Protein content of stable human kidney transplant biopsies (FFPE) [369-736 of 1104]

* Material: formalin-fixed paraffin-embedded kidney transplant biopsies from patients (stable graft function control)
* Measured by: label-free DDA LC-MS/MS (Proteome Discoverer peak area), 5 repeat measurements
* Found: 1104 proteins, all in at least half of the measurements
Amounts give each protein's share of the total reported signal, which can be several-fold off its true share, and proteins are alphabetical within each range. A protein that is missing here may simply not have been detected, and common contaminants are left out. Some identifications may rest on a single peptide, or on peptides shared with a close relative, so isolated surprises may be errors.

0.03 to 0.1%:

| symbol | protein |
| --- | --- |
| ABHD10 | Palmitoyl-protein thioesterase ABHD10, mitochondrial |
| ACOT1 | Acyl-coenzyme A thioesterase 1 |
| ACTR3 | Actin-related protein 3 |
| AK3 | GTP:AMP phosphotransferase AK3, mitochondrial |
| ALDH3A2 | Aldehyde dehydrogenase family 3 member A2 |
| ATP5ME | ATP synthase F(0) complex subunit e, mitochondrial |
| ATP6V1D | V-type proton ATPase subunit D |
| C1QBP | Complement component 1 Q subcomponent-binding protein, mitochondrial |
| CALR | Calreticulin |
| CAPZA2 | F-actin-capping protein subunit alpha-2 |
| CCT3 | T-complex protein 1 subunit gamma |
| COX6A1 | Cytochrome c oxidase subunit 6A1, mitochondrial |
| CTSA | Lysosomal protective protein |
| CTSB | Cathepsin B |
| EIF4A1 | Eukaryotic initiation factor 4A-I |
| EIF5A | Eukaryotic translation initiation factor 5A-1 |
| ENPEP | Glutamyl aminopeptidase |
| GALK1 | Galactokinase |
| GANAB | Neutral alpha-glucosidase AB |
| GATD3B | Glutamine amidotransferase-like class 1 domain-containing protein 3B, mitochondrial |
| GCDH | Glutaryl-CoA dehydrogenase, mitochondrial |
| GGT5 | Glutathione hydrolase 5 proenzyme |
| GK | Glycerol kinase |
| GLO1 | Lactoylglutathione lyase |
| GSTT1 | Glutathione S-transferase theta-1 |
| HAO2 | 2-Hydroxyacid oxidase 2 |
| HSD17B4 | Peroxisomal multifunctional enzyme type 2 |
| MACROH2A1 | Core histone macro-H2A.1 |
| MAOA | Amine oxidase [flavin-containing] A |
| NDUFA13 | NADH dehydrogenase [ubiquinone] 1 alpha subcomplex subunit 13 |
| NDUFB10 | NADH dehydrogenase [ubiquinone] 1 beta subcomplex subunit 10 |
| NDUFB5 | NADH dehydrogenase [ubiquinone] 1 beta subcomplex subunit 5, mitochondrial |
| NDUFV2 | NADH dehydrogenase [ubiquinone] flavoprotein 2, mitochondrial |
| P4HB | Protein disulfide-isomerase |
| PCBP1 | Poly(rC)-binding protein 1 |
| PCYOX1 | Prenylcysteine oxidase 1 |
| PDZK1 | Na(+)/H(+) exchange regulatory cofactor NHE-RF3 |
| PDZK1P1 | Putative PDZ domain-containing protein PDZK1P1 |
| PIPOX | Peroxisomal sarcosine oxidase |
| PTBP1 | Polypyrimidine tract-binding protein 1 |
| RAB11B | Ras-related protein Rab-11B |
| RNASE2 | Non-secretory ribonuclease |
| RPL11 | Large ribosomal subunit protein uL5 |
| RPS14 | Small ribosomal subunit protein uS11 |
| RPS16 | Small ribosomal subunit protein uS9 |
| RPS8 | Small ribosomal subunit protein eS8 |
| SERPINB6 | Serpin B6 |
| SERPINC1 | Antithrombin-III |
| SLC25A10 | Mitochondrial dicarboxylate carrier |
| SLC27A2 | Long-chain fatty acid transport protein 2 |
| SLC3A2 | Amino acid transporter heavy chain SLC3A2 |
| SUCLG1 | Succinate--CoA ligase [ADP/GDP-forming] subunit alpha, mitochondrial |
| TALDO1 | Transaldolase |
| TMEM109 | Voltage-gated monoatomic cation channel TMEM109 |
| VCP | Transitional endoplasmic reticulum ATPase |

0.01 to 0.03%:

| gene | protein name |
| --- | --- |
| ACAD11 | Acyl-CoA dehydrogenase family member 11 |
| ACAD8 | Isobutyryl-CoA dehydrogenase, mitochondrial |
| ACE | Angiotensin-converting enzyme |
| ACOT7 | Cytosolic acyl coenzyme A thioester hydrolase |
| ACOX1 | Peroxisomal acyl-coenzyme A oxidase 1 |
| ACOX2 | Peroxisomal acyl-coenzyme A oxidase 2 |
| ACTR2 | Actin-related protein 2 |
| ADD3 | Gamma-adducin |
| ADH1B | All-trans-retinol dehydrogenase [NAD(+)] ADH1B |
| ADH6 | Alcohol dehydrogenase 6 |
| ALDH5A1 | Succinate-semialdehyde dehydrogenase, mitochondrial |
| ALDH8A1 | 2-aminomuconic semialdehyde dehydrogenase |
| AMACR | Alpha-methylacyl-CoA racemase |
| ANK3 | Ankyrin-3 |
| ANXA1 | Annexin A1 |
| ANXA11 | Annexin A11 |
| ANXA7 | Annexin A7 |
| AP2B1 | AP-2 complex subunit beta |
| AP2S1 | AP-2 complex subunit sigma |
| APCS | Serum amyloid P-component |
| APEH | Acylamino-acid-releasing enzyme |
| APOE | Apolipoprotein E |
| APOO | MICOS complex subunit MIC26 |
| APRT | Adenine phosphoribosyltransferase |
| ARF6 | ADP-ribosylation factor 6 |
| ARPC2 | Actin-related protein 2/3 complex subunit 2 |
| ASAH1 | Acid ceramidase |
| ASL | Argininosuccinate lyase |
| ASPDH | Aspartate dehydrogenase domain-containing protein |
| ATP5PD | ATP synthase peripheral stalk subunit d, mitochondrial |
| ATP6V0A1 | V-type proton ATPase 116 kDa subunit a 1 |
| ATP6V0D1 | V-type proton ATPase subunit d 1 |
| ATP6V1B1 | V-type proton ATPase subunit B, kidney isoform |
| ATP6V1C1 | V-type proton ATPase subunit C 1 |
| ATP6V1H | V-type proton ATPase subunit H |
| BBOX1 | Gamma-butyrobetaine dioxygenase |
| BPNT1 | 3'(2'),5'-bisphosphate nucleotidase 1 |
| BSG | Basigin |
| CAND1 | Cullin-associated NEDD8-dissociated protein 1 |
| CAP1 | Adenylyl cyclase-associated protein 1 |
| CAPN1 | Calpain-1 catalytic subunit |
| CAPNS1 | Calpain small subunit 1 |
| CAPZA1 | F-actin-capping protein subunit alpha-1 |
| CAPZB | F-actin-capping protein subunit beta |
| CBR4 | 3-oxoacyl-[acyl-carrier-protein] reductase |
| CCT2 | T-complex protein 1 subunit beta |
| CCT4 | T-complex protein 1 subunit delta |
| CCT7 | T-complex protein 1 subunit eta |
| CCT8 | T-complex protein 1 subunit theta |
| CDH16 | Cadherin-16 |
| CES2 | Cocaine esterase |
| CHCHD3 | MICOS complex subunit MIC19 |
| CIRBP | Cold-inducible RNA-binding protein |
| CISD1 | CDGSH iron-sulfur domain-containing protein 1 |
| CLIC1 | Chloride intracellular channel protein 1 |
| CLIC4 | Chloride intracellular channel protein 4 |
| CLU | Clusterin |
| CLYBL | Citramalyl-CoA lyase, mitochondrial |
| CNP | 2',3'-cyclic-nucleotide 3'-phosphodiesterase |
| COA3 | Cytochrome c oxidase assembly factor 3 homolog, mitochondrial |
| COL1A2 | Collagen alpha-2(I) chain |
| COL4A2 | Collagen alpha-2(IV) chain |
| COL6A3 | Collagen alpha-3(VI) chain |
| COQ9 | Ubiquinone biosynthesis protein COQ9, mitochondrial |
| COX6C | Cytochrome c oxidase subunit 6C |
| COX7A2 | Cytochrome c oxidase subunit 7A2, mitochondrial |
| CPPED1 | Serine/threonine-protein phosphatase CPPED1 |
| CPQ | Carboxypeptidase Q |
| CPT2 | Carnitine O-palmitoyltransferase 2, mitochondrial |
| CRAT | Carnitine O-acetyltransferase |
| CSRP1 | Cysteine and glycine-rich protein 1 |
| CSTB | Cystatin-B |
| CUTA | Protein CutA |
| CYB5R1 | NADH-cytochrome b5 reductase 1 |
| CYC1 | Cytochrome c1, heme protein, mitochondrial |
| CYP4A11 | Cytochrome P450 4A11 |
| DAO | D-amino-acid oxidase |
| DARS1 | Aspartate--tRNA ligase, cytoplasmic |
| DDOST | Dolichyl-diphosphooligosaccharide--protein glycosyltransferase 48 kDa subunit |
| DDX17 | Probable ATP-dependent RNA helicase DDX17 |
| DDX39A | ATP-dependent RNA helicase DDX39A |
| DECR2 | Peroxisomal 2,4-dienoyl-CoA reductase [(3E)-enoyl-CoA-producing] |
| DLAT | Dihydrolipoyllysine-residue acetyltransferase component of pyruvate dehydrogenase complex, mitochondrial |
| DPYSL2 | Dihydropyrimidinase-related protein 2 |
| ECHDC1 | Ethylmalonyl-CoA decarboxylase |
| ECHDC2 | Enoyl-CoA hydratase domain-containing protein 2, mitochondrial |
| ECI2 | Enoyl-CoA delta isomerase 2 |
| EEF1B2 | Elongation factor 1-beta |
| EEF1D | Elongation factor 1-delta |
| EEF1G | Elongation factor 1-gamma |
| EHD1 | EH domain-containing protein 1 |
| EHD4 | EH domain-containing protein 4 |
| EIF4A2 | Eukaryotic initiation factor 4A-II |
| EPB41L3 | Band 4.1-like protein 3 |
| EPHX1 | Epoxide hydrolase 1 |
| ERP29 | Endoplasmic reticulum resident protein 29 |
| ERP44 | Endoplasmic reticulum resident protein 44 |
| ESD | S-formylglutathione hydrolase |
| F9 | Coagulation factor IX |
| FAM151A | Protein FAM151A |
| FECH | Ferrochelatase, mitochondrial |
| FGA | Fibrinogen alpha chain |
| FGG | Fibrinogen gamma chain |
| FHIT | Bis(5'-adenosyl)-triphosphatase |
| FLNA | Filamin-A |
| FLNB | Filamin-B |
| FXYD2 | Sodium/potassium-transporting ATPase subunit gamma |
| GALE | UDP-glucose 4-epimerase |
| GK3 | Glycerol kinase 3 |
| GLOD4 | Glyoxalase domain-containing protein 4 |
| GLRX | Glutaredoxin-1 |
| GM2A | Ganglioside GM2 activator |
| GNA14 | Guanine nucleotide-binding protein subunit alpha-14 |
| GNAI2 | Guanine nucleotide-binding protein G(i) subunit alpha-2 |
| GNAI3 | Guanine nucleotide-binding protein G(i) subunit alpha-3 |
| GPX4 | Phospholipid hydroperoxide glutathione peroxidase GPX4 |
| GSN | Gelsolin |
| GSR | Glutathione reductase, mitochondrial |
| GSS | Glutathione synthetase |
| H1-0 | Histone H1.0 |
| HAAO | 3-hydroxyanthranilate 3,4-dioxygenase |
| HAGH | Hydroxyacylglutathione hydrolase, mitochondrial |
| HEATR3 | HEAT repeat-containing protein 3 |
| HINT2 | Adenosine 5'-monophosphoramidase HINT2 |
| HMGCL | Hydroxymethylglutaryl-CoA lyase, mitochondrial |
| HNMT | Histamine N-methyltransferase |
| HNRNPA3 | Heterogeneous nuclear ribonucleoprotein A3 |
| HNRNPDL | Heterogeneous nuclear ribonucleoprotein D-like |
| HNRNPF | Heterogeneous nuclear ribonucleoprotein F |
| HNRNPH1 | Heterogeneous nuclear ribonucleoprotein H |
| HNRNPM | Heterogeneous nuclear ribonucleoprotein M |
| HNRNPU | Heterogeneous nuclear ribonucleoprotein U |
| HP | Haptoglobin |
| HPX | Hemopexin |
| HSD17B12 | Very-long-chain 3-oxoacyl-CoA reductase |
| HSD17B8 | (3R)-3-hydroxyacyl-CoA dehydrogenase |
| HSPA4L | Heat shock 70 kDa protein 4L |
| HSPG2 | Basement membrane-specific heparan sulfate proteoglycan core protein |
| IARS2 | Isoleucine--tRNA ligase, mitochondrial |
| IDH3A | Isocitrate dehydrogenase [NAD] subunit alpha, mitochondrial |
| IGKV2-28 | Immunoglobulin kappa variable 2-28 |
| ILF2 | Interleukin enhancer-binding factor 2 |
| ILF3 | Interleukin enhancer-binding factor 3 |
| ISOC1 | Isochorismatase domain-containing protein 1 |
| KGD4 | Alpha-ketoglutarate dehydrogenase component 4 |
| KMO | Kynurenine 3-monooxygenase |
| L2HGDH | L-2-hydroxyglutarate dehydrogenase, mitochondrial |
| LACTB2 | Endoribonuclease LACTB2 |
| LAMP2 | Lysosome-associated membrane glycoprotein 2 |
| LASP1 | LIM and SH3 domain protein 1 |
| LDHD | Probable D-lactate dehydrogenase, mitochondrial |
| LGALS3 | Galectin-3 |
| LGMN | Legumain |
| LHPP | Phospholysine phosphohistidine inorganic pyrophosphate phosphatase |
| LMNA | Prelamin-A/C |
| LRPPRC | Leucine-rich PPR motif-containing protein, mitochondrial |
| LTA4H | Leukotriene A-4 hydrolase |
| LUM | Lumican |
| MAT2A | S-adenosylmethionine synthase isoform type-2 |
| MCCC1 | Methylcrotonoyl-CoA carboxylase subunit alpha, mitochondrial |
| MCCC2 | Methylcrotonoyl-CoA carboxylase beta chain, mitochondrial |
| MGAM | Maltase-glucoamylase |
| MGST2 | Microsomal glutathione S-transferase 2 |
| MPST | 3-mercaptopyruvate sulfurtransferase |
| MSRA | Mitochondrial peptide methionine sulfoxide reductase |
| MT-CYB | Cytochrome b |
| MTHFD1 | C-1-tetrahydrofolate synthase, cytoplasmic |
| MTHFS | 5-formyltetrahydrofolate cyclo-ligase |
| MVP | Major vault protein |
| MYH9 | Myosin-9 |
| MYL12A | Myosin regulatory light chain 12A |
| NACA | Nascent polypeptide-associated complex subunit alpha |
| NAPRT | Nicotinate phosphoribosyltransferase |
| NAXE | NAD(P)H-hydrate epimerase |
| NDUFA10 | NADH dehydrogenase [ubiquinone] 1 alpha subcomplex subunit 10, mitochondrial |
| NDUFA6 | NADH dehydrogenase [ubiquinone] 1 alpha subcomplex subunit 6 |
| NDUFB3 | NADH dehydrogenase [ubiquinone] 1 beta subcomplex subunit 3 |
| NDUFB4 | NADH dehydrogenase [ubiquinone] 1 beta subcomplex subunit 4 |
| NDUFB8 | NADH dehydrogenase [ubiquinone] 1 beta subcomplex subunit 8, mitochondrial |
| NDUFS4 | NADH dehydrogenase [ubiquinone] iron-sulfur protein 4, mitochondrial |
| NDUFS8 | NADH dehydrogenase [ubiquinone] iron-sulfur protein 8, mitochondrial |
| NDUFV1 | NADH dehydrogenase [ubiquinone] flavoprotein 1, mitochondrial |
| NIT2 | Omega-amidase NIT2 |
| NME1 | Nucleoside diphosphate kinase A |
| NME3 | Nucleoside diphosphate kinase 3 |
| NNT | NAD(P) transhydrogenase, mitochondrial |
| NPM1 | Nucleophosmin |
| OAT | Ornithine aminotransferase, mitochondrial |
| OLA1 | Obg-like ATPase 1 |
| ORM1 | Alpha-1-acid glycoprotein 1 |
| OTUB1 | Ubiquitin thioesterase OTUB1 |
| PAFAH1B2 | Platelet-activating factor acetylhydrolase IB subunit alpha2 |
| PAH | Phenylalanine-4-hydroxylase |
| PDLIM2 | PDZ and LIM domain protein 2 |
| PDXK | Pyridoxal kinase |
| PFKL | ATP-dependent 6-phosphofructokinase, liver type |
| PGD | 6-phosphogluconate dehydrogenase, decarboxylating |
| PGLS | 6-phosphogluconolactonase |
| PGM1 | Phosphoglucomutase-1 |
| PGRMC2 | Membrane-associated progesterone receptor component 2 |
| PHGDH | D-3-phosphoglycerate dehydrogenase |
| PLS1 | Plastin-1 |
| PLS3 | Plastin-3 |
| PPA2 | Inorganic pyrophosphatase 2, mitochondrial |
| PPP2CB | Serine/threonine-protein phosphatase 2A catalytic subunit beta isoform |
| PRKCSH | Glucosidase 2 subunit beta |
| PRXL2A | Peroxiredoxin-like 2A |
| PSMA1 | Proteasome subunit alpha type-1 |
| PSMA2 | Proteasome subunit alpha type-2 |
| PSMA4 | Proteasome subunit alpha type-4 |
| PSMA5 | Proteasome subunit alpha type-5 |
| PSMA6 | Proteasome subunit alpha type-6 |
| PSMA7 | Proteasome subunit alpha type-7 |
| PSMB1 | Proteasome subunit beta type-1 |
| PSMB3 | Proteasome subunit beta type-3 |
| PSMB6 | Proteasome subunit beta type-6 |
| PSME1 | Proteasome activator complex subunit 1 |
| PSME2 | Proteasome activator complex subunit 2 |
| PTER | N-acetyltaurine hydrolase |
| PTGES2 | Prostaglandin E synthase 2 |
| PURA | Transcriptional activator protein Pur-alpha |
| RAB11A | Ras-related protein Rab-11A |
| RAB2A | Ras-related protein Rab-2A |
| RAB7A | Ras-related protein Rab-7a |
| RACK1 | Small ribosomal subunit protein RACK1 |
| RALA | Ras-related protein Ral-A |
| RAN | GTP-binding nuclear protein Ran |
| RBMXL1 | RNA binding motif protein, X-linked-like-1 |
| RBP4 | Retinol-binding protein 4 |
| REEP6 | Receptor expression-enhancing protein 6 |
| RGN | Regucalcin |
| RNH1 | Ribonuclease inhibitor |
| RPL13 | Large ribosomal subunit protein eL13 |
| RPL15 | Large ribosomal subunit protein eL15 |
| RPL18 | Large ribosomal subunit protein eL18 |
| RPL22 | Large ribosomal subunit protein eL22 |
| RPL24 | Large ribosomal subunit protein eL24 |
| RPL27 | Large ribosomal subunit protein eL27 |
| RPL31 | Large ribosomal subunit protein eL31 |
| RPL4 | Large ribosomal subunit protein uL4 |
| RPL6 | Large ribosomal subunit protein eL6 |
| RPL7 | Large ribosomal subunit protein uL30 |
| RPL7A | Large ribosomal subunit protein eL8 |
| RPL8 | Large ribosomal subunit protein uL2 |
| RPLP0 | Large ribosomal subunit protein uL10 |
| RPLP1 | Large ribosomal subunit protein P1 |
| RPN2 | Dolichyl-diphosphooligosaccharide--protein glycosyltransferase subunit 2 |
| RPS13 | Small ribosomal subunit protein uS15 |
| RPS15 | Small ribosomal subunit protein uS19 |
| RPS15A | Small ribosomal subunit protein uS8 |
| RPS18 | Small ribosomal subunit protein uS13 |
| RPS2 | Small ribosomal subunit protein uS5 |
| RPS20 | Small ribosomal subunit protein uS10 |
| RPS23 | Small ribosomal subunit protein uS12 |
| RPS25 | Small ribosomal subunit protein eS25 |
| RPS26 | Small ribosomal subunit protein eS26 |
| RPS28 | Small ribosomal subunit protein eS28 |
| RPS4X | Small ribosomal subunit protein eS4, X isoform |
| RPS9 | Small ribosomal subunit protein uS4 |
| RRAS2 | Ras-related protein R-Ras2 |
| RSU1 | Ras suppressor protein 1 |
| SAR1A | Small COPII coat GTPase SAR1A |
| SARDH | Sarcosine dehydrogenase, mitochondrial |
| SAT2 | Thialysine N-epsilon-acetyltransferase |
| SCRN2 | Secernin-2 |
| SEC22B | Vesicle-trafficking protein SEC22b |
| SEPTIN2 | Septin-2 |
| SERPINA3 | Alpha-1-antichymotrypsin |
| SERPING1 | Plasma protease C1 inhibitor |
| SET | Protein SET |
| SFPQ | Splicing factor, proline- and glutamine-rich |
| SFXN3 | Sideroflexin-3 |
| SLC25A12 | Electrogenic aspartate/glutamate antiporter SLC25A12, mitochondrial |
| SLC25A24 | Mitochondrial adenyl nucleotide antiporter SLC25A24 |
| SLC37A4 | Glucose-6-phosphate exchanger SLC37A4 |
| SLC3A1 | Amino acid transporter heavy chain SLC3A1 |
| SLC4A1 | Band 3 anion transport protein |
| SLC4A4 | Electrogenic sodium bicarbonate cotransporter 1 |
| SLC5A12 | Sodium-coupled monocarboxylate transporter 2 |
| SLC5A2 | Sodium/glucose cotransporter 2 |
| SMIM24 | Small integral membrane protein 24 |
| SNRPB | Small nuclear ribonucleoprotein-associated proteins B and B' |
| SNRPD1 | Small nuclear ribonucleoprotein Sm D1 |
| SNRPD3 | Small nuclear ribonucleoprotein Sm D3 |
| SNX2 | Sorting nexin-2 |
| SOD1 | Superoxide dismutase [Cu-Zn] |
| SPTBN1 | Spectrin beta chain, non-erythrocytic 1 |
| SQOR | Sulfide:quinone oxidoreductase, mitochondrial |
| SRSF3 | Serine/arginine-rich splicing factor 3 |
| ST13 | Hsc70-interacting protein |
| ST13P4 | Putative protein FAM10A4 |
| STOML2 | Stomatin-like protein 2, mitochondrial |
| STX7 | Syntaxin-7 |
| SUB1 | Activated RNA polymerase II transcriptional coactivator p15 |
| SUCLA2 | Succinate--CoA ligase [ADP-forming] subunit beta, mitochondrial |
| SYNCRIP | Heterogeneous nuclear ribonucleoprotein Q |
| TECR | Very-long-chain enoyl-CoA reductase |
| TFG | Protein TFG |
| TTC38 | Tetratricopeptide repeat protein 38 |
| UBE2N | Ubiquitin-conjugating enzyme E2 N |
| UGDH | UDP-glucose 6-dehydrogenase |
| UGP2 | UTP--glucose-1-phosphate uridylyltransferase |
| UGT1A6 | UDP-glucuronosyltransferase 1A6 |
| UGT2A3 | UDP-glucuronosyltransferase 2A3 |
| UMOD | Uromodulin |
| UQCRB | Cytochrome b-c1 complex subunit 7 |
| UQCRQ | Cytochrome b-c1 complex subunit 8 |
| USP5 | Ubiquitin carboxyl-terminal hydrolase 5 |
| VAT1 | Synaptic vesicle membrane protein VAT-1 homolog |
| VCL | Vinculin |
| VIL1 | Villin-1 |
| VTN | Vitronectin |
| XPNPEP2 | Xaa-Pro aminopeptidase 2 |